Cyrib – CYFIP related Rac1 interactor B in Rattus norvegicus

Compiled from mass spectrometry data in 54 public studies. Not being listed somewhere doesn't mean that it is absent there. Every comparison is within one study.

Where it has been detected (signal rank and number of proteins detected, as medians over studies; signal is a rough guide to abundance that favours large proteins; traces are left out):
  nucleus accumbens: rank 420 of 5900 (2 studies, 340 to 500)
  cerebral cortex: rank 380 of 3900 (1 study)
  hippocampus: rank 510 of 4400 (9 studies, middle half 380 to 590)
  brain: rank 460 of 3300 (4 studies, 300 to 660)
  neocortex: rank 480 of 3300 (1 study)
  medial amygdala: rank 580 of 4500 (1 study)
  medial prefrontal cortex: rank 580 of 4500 (1 study)
  RCS cells: rank 630 of 3400 (1 study)
  lung: rank 970 of 7600 (2 studies, 970 to 980)
  skeletal muscle: rank 670 of 3400 (1 study)
  cortical neurons: rank 780 of 4700 (1 study)
  visual cortex: rank 530 of 1900 (1 study)
  cerebellum molecular layer: rank 880 of 5100 (1 study)
  testis: rank 850 of 4400 (2 studies, 620 to 1100)
  spinal cord: rank 1100 of 6700 (2 studies, 930 to 1200)
  cerebellar white matter: rank 960 of 4900 (1 study)
  cultured neuronal cells: rank 1200 of 6300 (1 study)
  spinal dorsal horn: rank 620 of 1700 (1 study)
  INS-1E cells: rank 1300 of 6300 (2 studies, 1100 to 1400)
  frontal cortex: rank 1300 of 5800 (2 studies, 800 to 1700)
  NR8383 cells: rank 1300 of 6000 (1 study)
  ovary: rank 900 of 2400 (1 study)
  INS-1 cells: rank 1400 of 5000 (1 study)
  cochlea: rank 980 of 2000 (1 study)
  bone marrow mesenchymal stromal cells: rank 2100 of 7300 (1 study)
  heart: rank 1600 of 4400 (4 studies, 1400 to 2000)
  heart left ventricle: rank 1500 of 3300 (2 studies, 1500 to 1600)
  cardiac fibroblasts: rank 1400 of 2800 (1 study)
  cardiomyocytes: rank 1600 of 3500 (2 studies, 1100 to 2100)
  astrocytes: rank 1700 of 3700 (1 study)
  trigeminal ganglion: rank 1900 of 4800 (1 study)
  PC12 cells: rank 1800 of 3900 (1 study)
  prostate: rank 1800 of 3900 (1 study)
  kidney: rank 2700 of 7300 (3 studies, 1600 to 2800)
  submandibular gland: rank 2300 of 4700 (1 study)
  glomerulus: rank 2700 of 6200 (1 study)
  liver: rank 2400 of 4100 (3 studies, 2000 to 2700)
  kidney tubules: rank 3300 of 5900 (1 study)

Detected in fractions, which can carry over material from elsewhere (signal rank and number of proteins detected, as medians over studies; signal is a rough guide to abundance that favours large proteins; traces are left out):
  INS-1E cells, cytoplasm: rank 740 of 6800 (1 study)
  striatum, membranes: rank 550 of 2400 (1 study)
  hippocampus, synaptoneurosomes: rank 740 of 3800 (1 study)

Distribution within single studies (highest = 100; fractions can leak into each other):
  testis 100, skeletal muscle 91, lung 56, kidney 33
  fractions of INS-1E cells: cytoplasm 100, whole 39, membranes 4, nucleus 2

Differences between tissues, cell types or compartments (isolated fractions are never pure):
  cardiac fibroblasts vs cardiomyocytes [Rattus norvegicus]: 1.7× lower (n=3)
  defect callus with scaffold vs contralateral bone, diabetic rats, 21 days [femoral bone tissue of rats]: 1.3× lower (n=4)
  cytoplasm vs total lysate [Rattus norvegicus INS-1E cells]: 2.1× higher (n=3)
  membrane fraction vs total lysate [Rattus norvegicus INS-1E cells]: 11× lower (n=3)
  nucleus vs total lysate [Rattus norvegicus INS-1E cells]: 17× lower (n=3)
  lung vs kidney [Rattus norvegicus]: 1.6× higher (n=4)
  leg muscle vs kidney [Rattus norvegicus]: 3× higher (n=4)
  testis vs kidney [Rattus norvegicus]: 3.2× higher (n=4)